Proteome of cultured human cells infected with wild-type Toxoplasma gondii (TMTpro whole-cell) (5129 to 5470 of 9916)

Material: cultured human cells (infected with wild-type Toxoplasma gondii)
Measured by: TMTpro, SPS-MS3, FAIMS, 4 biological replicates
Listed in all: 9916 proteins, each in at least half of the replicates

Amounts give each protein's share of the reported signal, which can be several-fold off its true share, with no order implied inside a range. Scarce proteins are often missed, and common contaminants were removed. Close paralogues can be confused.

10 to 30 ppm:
Gene,Name,Organism
AARSD1,Alanyl-tRNA editing protein Aarsd1,Homo sapiens
AASDHPPT,L-aminoadipate-semialdehyde dehydrogenase-phosphopantetheinyl transferase,Homo sapiens
ADAM15,Disintegrin and metalloproteinase domain-containing protein 15,Homo sapiens
ADI1,Acireductone dioxygenase,Homo sapiens
ARB2A,Cotranscriptional regulator ARB2A,Homo sapiens
ARHGAP17,Rho GTPase-activating protein 17,Homo sapiens
ARHGEF1,Rho guanine nucleotide exchange factor 1,Homo sapiens
ARMCX3,Armadillo repeat-containing X-linked protein 3,Homo sapiens
ATAD3B,ATPase family AAA domain-containing protein 3B,Homo sapiens
ATG3,Ubiquitin-like-conjugating enzyme ATG3,Homo sapiens
ATP5MK,"ATP synthase F(0) complex subunit k, mitochondrial",Homo sapiens
BBX,HMG box transcription factor BBX,Homo sapiens
BCAM,Basal cell adhesion molecule,Homo sapiens
BEND3,BEN domain-containing protein 3,Homo sapiens
BMI1,Polycomb complex protein BMI-1,Homo sapiens
BMP1,Bone morphogenetic protein 1,Homo sapiens
BOLA3,BolA-like protein 3,Homo sapiens
BRCA2,Breast cancer type 2 susceptibility protein,Homo sapiens
BRMS1L,Breast cancer metastasis-suppressor 1-like protein,Homo sapiens
BUB1B,Mitotic checkpoint serine/threonine-protein kinase BUB1 beta,Homo sapiens
C5orf24,UPF0461 protein C5orf24,Homo sapiens
CALCOCO2,Calcium-binding and coiled-coil domain-containing protein 2,Homo sapiens
CARD14,Caspase recruitment domain-containing protein 14,Homo sapiens
CASC3,Protein CASC3,Homo sapiens
CAST,Calpastatin,Homo sapiens
CAVIN3,Caveolae-associated protein 3,Homo sapiens
CBFB,Core-binding factor subunit beta,Homo sapiens
CCDC12,Coiled-coil domain-containing protein 12,Homo sapiens
CCDC25,Coiled-coil domain-containing protein 25,Homo sapiens
CCDC88A,Girdin,Homo sapiens
CDC42EP1,Cdc42 effector protein 1,Homo sapiens
CDC6,Cell division control protein 6 homolog,Homo sapiens
CENPE,Centromere-associated protein E,Homo sapiens
CENPH,Centromere protein H,Homo sapiens
CENPT,Centromere protein T,Homo sapiens
CGGBP1,CGG triplet repeat-binding protein 1,Homo sapiens
CHD9,Chromodomain-helicase-DNA-binding protein 9,Homo sapiens
CHLSN,Protein cholesin,Homo sapiens
CIP2A,Protein CIP2A,Homo sapiens
CLASP2,CLIP-associating protein 2,Homo sapiens
CLK1,Dual specificity protein kinase CLK1,Homo sapiens
CLP1,Polyribonucleotide 5'-hydroxyl-kinase Clp1,Homo sapiens
CNOT3,CCR4-NOT transcription complex subunit 3,Homo sapiens
COL18A1,Collagen alpha-1(XVIII) chain,Homo sapiens
COL5A2,Collagen alpha-2(V) chain,Homo sapiens
COMMD9,COMM domain-containing protein 9,Homo sapiens
COPS3,COP9 signalosome complex subunit 3,Homo sapiens
COX19,Cytochrome c oxidase assembly protein COX19,Homo sapiens
CRK,Adapter molecule crk,Homo sapiens
CROCC,Rootletin,Homo sapiens
DCAF1,DDB1- and CUL4-associated factor 1,Homo sapiens
DDX20,Probable ATP-dependent RNA helicase DDX20,Homo sapiens
DDX6,Probable ATP-dependent RNA helicase DDX6,Homo sapiens
DEGS1,Sphingolipid delta(4)-desaturase DES1,Homo sapiens
DHFR,Dihydrofolate reductase,Homo sapiens
DIP2A,Disco-interacting protein 2 homolog A,Homo sapiens
DMAC2,Distal membrane-arm assembly complex protein 2,Homo sapiens
DOT1L,"Histone-lysine N-methyltransferase, H3 lysine-79 specific",Homo sapiens
DPP3,Dipeptidyl peptidase 3,Homo sapiens
DPYSL3,Dihydropyrimidinase-related protein 3,Homo sapiens
DYNLRB1/DYNLRB2,Dynein light chain roadblock-type 1,Homo sapiens
EEF1A2,Elongation factor 1-alpha 2,Homo sapiens
EHBP1L1,EH domain-binding protein 1-like protein 1,Homo sapiens
ELP1,Elongator complex protein 1,Homo sapiens
EMC4,ER membrane protein complex subunit 4,Homo sapiens
EMSY,BRCA2-interacting transcriptional repressor EMSY,Homo sapiens
ENAH,Protein enabled homolog,Homo sapiens
EPC1,Enhancer of polycomb homolog 1,Homo sapiens
ERAP1,Endoplasmic reticulum aminopeptidase 1,Homo sapiens
ERLEC1,Endoplasmic reticulum lectin 1,Homo sapiens
FAF1,FAS-associated factor 1,Homo sapiens
FAM177A1,Protein FAM177A1,Homo sapiens
FASTKD2,"FAST kinase domain-containing protein 2, mitochondrial",Homo sapiens
GALNT1,Polypeptide N-acetylgalactosaminyltransferase 1,Homo sapiens
GAPVD1,GTPase-activating protein and VPS9 domain-containing protein 1,Homo sapiens
GATAD1,GATA zinc finger domain-containing protein 1,Homo sapiens
GBE1,"1,4-alpha-glucan-branching enzyme",Homo sapiens
GCLM,Glutamate--cysteine ligase regulatory subunit,Homo sapiens
GON4L,GON-4-like protein,Homo sapiens
GPC1,Glypican-1,Homo sapiens
GPNMB,Transmembrane glycoprotein NMB,Homo sapiens
GTF2E2,Transcription initiation factor IIE subunit beta,Homo sapiens
GTF2F1,General transcription factor IIF subunit 1,Homo sapiens
GTF2F2,General transcription factor IIF subunit 2,Homo sapiens
HDHD3,Haloacid dehalogenase-like hydrolase domain-containing protein 3,Homo sapiens
HEBP1,Heme-binding protein 1,Homo sapiens
HEXA,Beta-hexosaminidase subunit alpha,Homo sapiens
HIRA,Protein HIRA,Homo sapiens
HLTF,Helicase-like transcription factor,Homo sapiens
HMGB3,High mobility group protein B3,Homo sapiens
HSPG2,Basement membrane-specific heparan sulfate proteoglycan core protein,Homo sapiens
IMPA1,Inositol monophosphatase 1,Homo sapiens
INPPL1,"Phosphatidylinositol 3,4,5-trisphosphate 5-phosphatase 2",Homo sapiens
INTS14,Integrator complex subunit 14,Homo sapiens
IRF2BP1,Interferon regulatory factor 2-binding protein 1,Homo sapiens
ITGB3BP,Centromere protein R,Homo sapiens
JADE2,E3 ubiquitin-protein ligase Jade-2,Homo sapiens
KIF20B,Kinesin-like protein KIF20B,Homo sapiens
KIF26A,Kinesin-like protein KIF26A,Homo sapiens
KLC4,Kinesin light chain 4,Homo sapiens
KLF16,Krueppel-like factor 16,Homo sapiens
LAMB2,Laminin subunit beta-2,Homo sapiens
LONP2,"Lon protease homolog 2, peroxisomal",Homo sapiens
LPCAT1,Lysophosphatidylcholine acyltransferase 1,Homo sapiens
LRRC8A,Volume-regulated anion channel subunit LRRC8A,Homo sapiens
LSM14A,Protein LSM14 homolog A,Homo sapiens
LTV1,Protein LTV1 homolog,Homo sapiens
LY6K,Lymphocyte antigen 6K,Homo sapiens
MAX,Protein max,Homo sapiens
ME1,NADP-dependent malic enzyme,Homo sapiens
MED25,Mediator of RNA polymerase II transcription subunit 25,Homo sapiens
MED6,Mediator of RNA polymerase II transcription subunit 6,Homo sapiens
MINPP1,Multiple inositol polyphosphate phosphatase 1,Homo sapiens
MPP7,MAGUK p55 subfamily member 7,Homo sapiens
MRI1,Methylthioribose-1-phosphate isomerase,Homo sapiens
NDUFB8,"NADH dehydrogenase [ubiquinone] 1 beta subcomplex subunit 8, mitochondrial",Homo sapiens
NME6,Nucleoside diphosphate kinase 6,Homo sapiens
NOA1,Nitric oxide-associated protein 1,Homo sapiens
NOTCH1,Neurogenic locus notch homolog protein 1,Homo sapiens
NSRP1,Nuclear speckle splicing regulatory protein 1,Homo sapiens
NTH1,Endonuclease III homolog,Toxoplasma gondii
OFD1,Centriole and centriolar satellite protein OFD1,Homo sapiens
OGA,Protein O-GlcNAcase,Homo sapiens
ORC2,Origin recognition complex subunit 2,Homo sapiens
OTUD6B,Deubiquitinase OTUD6B,Homo sapiens
P3H4,Endoplasmic reticulum protein SC65,Homo sapiens
PCNT,Pericentrin,Homo sapiens
PCOLCE,Procollagen C-endopeptidase enhancer 1,Homo sapiens
PCYT1A,Choline-phosphate cytidylyltransferase A,Homo sapiens
PFDN4,Prefoldin subunit 4,Homo sapiens
PICALM,Phosphatidylinositol-binding clathrin assembly protein,Homo sapiens
PIGBOS1,Protein PIGBOS1,Homo sapiens
POLB,DNA polymerase beta,Homo sapiens
POLE,DNA polymerase epsilon catalytic subunit A,Homo sapiens
PPIL2,RING-type E3 ubiquitin-protein ligase PPIL2,Homo sapiens
PPP2R5D,Serine/threonine-protein phosphatase 2A 56 kDa regulatory subunit delta isoform,Homo sapiens
PRPF38B,Pre-mRNA-splicing factor 38B,Homo sapiens
RAB10,Ras-related protein Rab-10,Homo sapiens
RBM33,RNA-binding protein 33,Homo sapiens
REL,Proto-oncogene c-Rel,Homo sapiens
REXO2,"Oligoribonuclease, mitochondrial",Homo sapiens
RNF168,E3 ubiquitin-protein ligase RNF168,Homo sapiens
RRAS2,Ras-related protein R-Ras2,Homo sapiens
RSBN1,Lysine-specific demethylase 9,Homo sapiens
RXRB,Retinoic acid receptor RXR-beta,Homo sapiens
SEC24B,Protein transport protein Sec24B,Homo sapiens
SEC24C,Protein transport protein Sec24C,Homo sapiens
SEPHS1,"Selenide, water dikinase 1",Homo sapiens
SERF2,Small EDRK-rich factor 2,Homo sapiens
SLC25A10,Mitochondrial dicarboxylate carrier,Homo sapiens
SMC6,Structural maintenance of chromosomes protein 6,Homo sapiens
SNAPIN,SNARE-associated protein Snapin,Homo sapiens
SNX5,Sorting nexin-5,Homo sapiens
SPCS3,Signal peptidase complex subunit 3,Homo sapiens
SPTY2D1,Protein SPT2 homolog,Homo sapiens
SQOR,"Sulfide:quinone oxidoreductase, mitochondrial",Homo sapiens
SS18,Protein SSXT,Homo sapiens
SSU72,RNA polymerase II subunit A C-terminal domain phosphatase SSU72,Homo sapiens
STIM2,Stromal interaction molecule 2,Homo sapiens
STK11IP,Serine/threonine-protein kinase 11-interacting protein,Homo sapiens
STON2,Stonin-2,Homo sapiens
STX10,Syntaxin-10,Homo sapiens
SURF1,Surfeit locus protein 1,Homo sapiens
SYNPO,Synaptopodin,Homo sapiens
TAMM41,"Phosphatidate cytidylyltransferase, mitochondrial",Homo sapiens
TCAF1,TRPM8 channel-associated factor 1,Homo sapiens
TFAP2A/TFAP2B/TFAP2E,Transcription factor AP-2-alpha,Homo sapiens
TFG,Protein TFG,Homo sapiens
TFPI,Tissue factor pathway inhibitor,Homo sapiens
TGGT1_202120,PH domain-containing protein,Toxoplasma gondii
TGGT1_202300,Inosine triphosphate pyrophosphatase,Toxoplasma gondii
TGGT1_202740,tRNA pseudouridine(55) synthase,Toxoplasma gondii
TGGT1_202950,Exportin-1/Importin-beta-like domain-containing protein,Toxoplasma gondii
TGGT1_206580,Formin FRM2,Toxoplasma gondii
TGGT1_207680,Putative suppressor of kinetochore protein 1,Toxoplasma gondii
TGGT1_208400B,Uncharacterized protein,Toxoplasma gondii
TGGT1_208550,Transmembrane protein,Toxoplasma gondii
TGGT1_209790,Radical SAM domain-containing protein,Toxoplasma gondii
TGGT1_210700,Uncharacterized protein,Toxoplasma gondii
TGGT1_211150,Uncharacterized protein,Toxoplasma gondii
TGGT1_211440,Uncharacterized protein,Toxoplasma gondii
TGGT1_211470,Fcf2 pre-rRNA processing protein,Toxoplasma gondii
TGGT1_211670,S1 RNA binding domain-containing protein,Toxoplasma gondii
TGGT1_211710,"TB2/DP1, HVA22 family protein",Toxoplasma gondii
TGGT1_213730,Lanthionine synthetase C family protein,Toxoplasma gondii
TGGT1_214180,ENTH domain-containing protein,Toxoplasma gondii
TGGT1_214520,General transcription factor IIH subunit 4,Toxoplasma gondii
TGGT1_214760,Erythronate-4-phosphate dehydrogenase domain-containing protein,Toxoplasma gondii
TGGT1_214800,Uncharacterized protein,Toxoplasma gondii
TGGT1_215600,Uncharacterized protein,Toxoplasma gondii
TGGT1_215680,SAG-related sequence SRS18,Toxoplasma gondii
TGGT1_215950,HTH CENPB-type domain-containing protein,Toxoplasma gondii
TGGT1_216960,Elongation factor Tu GTP binding domain-containing protein,Toxoplasma gondii
TGGT1_217580,DNA-directed RNA polymerase III RPC6,Toxoplasma gondii
TGGT1_218950,Uncharacterized protein,Toxoplasma gondii
TGGT1_219690,Uncharacterized protein,Toxoplasma gondii
TGGT1_219760,N-acetyltransferase family protein,Toxoplasma gondii
TGGT1_221940,Adaptin n terminal region domain-containing protein,Toxoplasma gondii
TGGT1_222380,Importin-beta N-terminal domain-containing protein,Toxoplasma gondii
TGGT1_223485,Uncharacterized protein,Toxoplasma gondii
TGGT1_224240,Protein phosphatase 2C domain-containing protein,Toxoplasma gondii
TGGT1_224910,"Divalent cation tolerance protein, CutA1 family protein",Toxoplasma gondii
TGGT1_225380,Uncharacterized protein,Toxoplasma gondii
TGGT1_225420,Histidine triad domain-containing protein,Toxoplasma gondii
TGGT1_226320,KHDC4/BBP-like KH-domain type I domain-containing protein,Toxoplasma gondii
TGGT1_226810,[histone H3]-lysine(4) N-trimethyltransferase,Toxoplasma gondii
TGGT1_228130,START domain-containing protein,Toxoplasma gondii
TGGT1_228460,Uncharacterized protein,Toxoplasma gondii
TGGT1_228750,non-specific serine/threonine protein kinase,Toxoplasma gondii
TGGT1_229790,Uncharacterized protein,Toxoplasma gondii
TGGT1_230440,CHY zinc finger domain-containing protein,Toxoplasma gondii
TGGT1_230705,Transmembrane protein,Toxoplasma gondii
TGGT1_231980,Uncharacterized protein,Toxoplasma gondii
TGGT1_233080,G-patch domain-containing protein,Toxoplasma gondii
TGGT1_233905,non-specific serine/threonine protein kinase,Toxoplasma gondii
TGGT1_234250,Uncharacterized protein,Toxoplasma gondii
TGGT1_235150,"Transporter, major facilitator family protein",Toxoplasma gondii
TGGT1_239020,ABC transporter transmembrane region domain-containing protein,Toxoplasma gondii
TGGT1_239320,BolA family protein,Toxoplasma gondii
TGGT1_239620,"5'-nucleotidase, C-terminal domain-containing protein",Toxoplasma gondii
TGGT1_241830,Peptidyl-prolyl cis-trans isomerase,Toxoplasma gondii
TGGT1_243610,C-5 cytosine-specific DNA methylase superfamily protein,Toxoplasma gondii
TGGT1_244870A,Putative quinone oxidoreductase,Toxoplasma gondii
TGGT1_244910,MIZ/SP-RING zinc finger domain-containing protein,Toxoplasma gondii
TGGT1_252310,DNA polymerase epsilon p17 subunit,Toxoplasma gondii
TGGT1_252850,Translation initiation factor eIF2B subunit delta,Toxoplasma gondii
TGGT1_253030,"Glycosyl hydrolase, family 31 protein",Toxoplasma gondii
TGGT1_253870,Uncharacterized protein,Toxoplasma gondii
TGGT1_254210,RNA recognition motif-containing protein,Toxoplasma gondii
TGGT1_254950,Trimethylguanosine synthase,Toxoplasma gondii
TGGT1_256090,Glycerophosphodiester phosphodiesterase family protein,Toxoplasma gondii
TGGT1_257030,Uncharacterized protein,Toxoplasma gondii
TGGT1_257640,RING-type E3 ubiquitin transferase,Toxoplasma gondii
TGGT1_257710,Actin-like protein ALP 5,Toxoplasma gondii
TGGT1_258180,ELMO domain-containing protein,Toxoplasma gondii
TGGT1_258490,G-patch domain-containing protein,Toxoplasma gondii
TGGT1_258500,Ribosomal RNA-processing protein 7 C-terminal domain-containing protein,Toxoplasma gondii
TGGT1_258850,Uncharacterized protein,Toxoplasma gondii
TGGT1_259560,Endonuclease/exonuclease/phosphatase family protein,Toxoplasma gondii
TGGT1_259860,Myb-like domain-containing protein,Toxoplasma gondii
TGGT1_260420,Kinetochore protein NDC80,Toxoplasma gondii
TGGT1_261000,MutS domain V domain-containing protein,Toxoplasma gondii
TGGT1_262935,Uncharacterized protein,Toxoplasma gondii
TGGT1_263270,Glycerophosphodiester phosphodiesterase family protein,Toxoplasma gondii
TGGT1_263280,Transmembrane protein,Toxoplasma gondii
TGGT1_264020,Bromo domain-containing protein,Toxoplasma gondii
TGGT1_265850,RNase NYN domain-containing protein,Toxoplasma gondii
TGGT1_266120,Glutathione peroxidase,Toxoplasma gondii
TGGT1_266630,Uncharacterized protein,Toxoplasma gondii
TGGT1_268600,DNA polymerase alpha subunit B,Toxoplasma gondii
TGGT1_269340,Transmembrane protein,Toxoplasma gondii
TGGT1_269430,Polyprenyl synthetase superfamily protein,Toxoplasma gondii
TGGT1_269620,Uncharacterized protein,Toxoplasma gondii
TGGT1_270150,RAP domain-containing protein,Toxoplasma gondii
TGGT1_273580,COG complex component COG2 C-terminal domain-containing protein,Toxoplasma gondii
TGGT1_273840,Brix domain-containing protein,Toxoplasma gondii
TGGT1_273990,CobW/P47K family protein,Toxoplasma gondii
TGGT1_274050,Uncharacterized protein,Toxoplasma gondii
TGGT1_274130,TBC domain-containing protein,Toxoplasma gondii
TGGT1_275670,Alveolin domain containing intermediate filament IMC15,Toxoplasma gondii
TGGT1_275860,Dense granule protein GRA12,Toxoplasma gondii
TGGT1_276210,Phosphoglycerate mutase family protein,Toxoplasma gondii
TGGT1_277970,Dolichol-phosphate mannosyltransferase subunit 1,Toxoplasma gondii
TGGT1_278130,Uncharacterized protein,Toxoplasma gondii
TGGT1_278780,Ubiquitin-like domain-containing protein,Toxoplasma gondii
TGGT1_281440,Transmembrane protein,Toxoplasma gondii
TGGT1_285250,Uncharacterized protein,Toxoplasma gondii
TGGT1_285860,SAG-related sequence SRS20C,Toxoplasma gondii
TGGT1_286680,Transmembrane protein,Toxoplasma gondii
TGGT1_288940,Transmembrane protein,Toxoplasma gondii
TGGT1_288990,Homeodomain-like containing protein,Toxoplasma gondii
TGGT1_289000,Uncharacterized protein,Toxoplasma gondii
TGGT1_289150,Transmembrane protein,Toxoplasma gondii
TGGT1_289710,AP2 domain transcription factor AP2IX-5,Toxoplasma gondii
TGGT1_289730,Pep3/Vps18/deep orange family protein,Toxoplasma gondii
TGGT1_289780,Putative ATP-dependent hsl protease ATP-binding subunit hslU,Toxoplasma gondii
TGGT1_289910,Uncharacterized protein,Toxoplasma gondii
TGGT1_290310,Uncharacterized protein,Toxoplasma gondii
TGGT1_291300,Putative RER1 protein,Toxoplasma gondii
TGGT1_292320,tRNA-guanine(15) transglycosylase-like domain-containing protein,Toxoplasma gondii
TGGT1_293610,dihydroorotase,Toxoplasma gondii
TGGT1_294380,PP-loop domain-containing protein,Toxoplasma gondii
TGGT1_294840,Zinc finger (CCCH type) motif-containing protein,Toxoplasma gondii
TGGT1_294930,Leucine rich repeat-containing protein,Toxoplasma gondii
TGGT1_294980,Transmembrane protein,Toxoplasma gondii
TGGT1_300290,SNARE domain-containing protein,Toxoplasma gondii
TGGT1_304520,Uncharacterized protein,Toxoplasma gondii
TGGT1_306195,DUF1764 domain-containing protein,Toxoplasma gondii
TGGT1_309370,Adaptin n terminal region domain-containing protein,Toxoplasma gondii
TGGT1_309790,RNA-editing substrate-binding complex 6 protein domain-containing protein,Toxoplasma gondii
TGGT1_310130,Spc97 / Spc98 family protein,Toxoplasma gondii
TGGT1_310570,RRM domain-containing protein,Toxoplasma gondii
TGGT1_311320,Snare region anchored in the vesicle membrane carboxy-terminal protein,Toxoplasma gondii
TGGT1_313180,non-specific serine/threonine protein kinase,Toxoplasma gondii
TGGT1_313770,Uncharacterized protein,Toxoplasma gondii
TGGT1_314430,protein-tyrosine-phosphatase,Toxoplasma gondii
TGGT1_314700,Uncharacterized protein,Toxoplasma gondii
TGGT1_315750,Uncharacterized protein,Toxoplasma gondii
TGGT1_315760,AP2 domain transcription factor AP2XI-4,Toxoplasma gondii
TGGT1_315885,Putative glycosyltransferase,Toxoplasma gondii
TGGT1_316600,Transmembrane protein,Toxoplasma gondii
TGGT1_318260,Transcription initiation factor TFIID subunit TAF5,Toxoplasma gondii
TGGT1_318730,Glycosyl transferase,Toxoplasma gondii
TGGT1_319658,CBF/Mak21 family protein,Toxoplasma gondii
TGGT1_319860,DNA-directed DNA polymerase,Toxoplasma gondii
TGGT1_319900,Uncharacterized protein,Toxoplasma gondii
TGGT1_320030,Uncharacterized protein,Toxoplasma gondii
TGGT1_320070,CDK-activating kinase assembly factor MAT1 protein,Toxoplasma gondii
TGGT1_320592,RAP domain-containing protein,Toxoplasma gondii
TGGT1_408760,Toxoplasma gondii family A protein,Toxoplasma gondii
TGGT1_408820,NTPase,Toxoplasma gondii
TGGT1_410760,Uncharacterized protein,Toxoplasma gondii
THYN1,Thymocyte nuclear protein 1,Homo sapiens
TIMMDC1,"Complex I assembly factor TIMMDC1, mitochondrial",Homo sapiens
TMEM126A,Transmembrane protein 126A,Homo sapiens
TMUB1,Transmembrane and ubiquitin-like domain-containing protein 1,Homo sapiens
TNIP1,TNFAIP3-interacting protein 1,Homo sapiens
TOMM20,Mitochondrial import receptor subunit TOM20 homolog,Homo sapiens
TRAPPC8,Trafficking protein particle complex subunit 8,Homo sapiens
TRIOBP,TRIO and F-actin-binding protein,Homo sapiens
TRMU,Mitochondrial tRNA-specific 2-thiouridylase 1,Homo sapiens
TSNAX,Translin-associated protein X,Homo sapiens
TTC4,Tetratricopeptide repeat protein 4,Homo sapiens
TXNL4A,Thioredoxin-like protein 4A,Homo sapiens
TYW1/TYW1B,S-adenosyl-L-methionine-dependent tRNA 4-demethylwyosine synthase TYW1,Homo sapiens
UAP1L1,UDP-N-acetylhexosamine pyrophosphorylase-like protein 1,Homo sapiens
UBAC2,Ubiquitin-associated domain-containing protein 2,Homo sapiens
UBR7,Putative E3 ubiquitin-protein ligase UBR7,Homo sapiens
UQCRQ,Cytochrome b-c1 complex subunit 8,Homo sapiens
URB1,Nucleolar pre-ribosomal-associated protein 1,Homo sapiens
VPS36,Vacuolar protein-sorting-associated protein 36,Homo sapiens
VPS72,Vacuolar protein sorting-associated protein 72 homolog,Homo sapiens
VTI1B,Vesicle transport through interaction with t-SNAREs homolog 1B,Homo sapiens
WAC,WW domain-containing adapter protein with coiled-coil,Homo sapiens
WARS1,"Tryptophan--tRNA ligase, cytoplasmic",Homo sapiens
XPC,DNA repair protein complementing XP-C cells,Homo sapiens
XPNPEP3,Xaa-Pro aminopeptidase 3,Homo sapiens
XRN1,5'-3' exoribonuclease 1,Homo sapiens
YAP1,Transcriptional coactivator YAP1,Homo sapiens
YEATS2,YEATS domain-containing protein 2,Homo sapiens
ZDHHC13,Palmitoyltransferase ZDHHC13,Homo sapiens
ZNRD2,Protein ZNRD2,Homo sapiens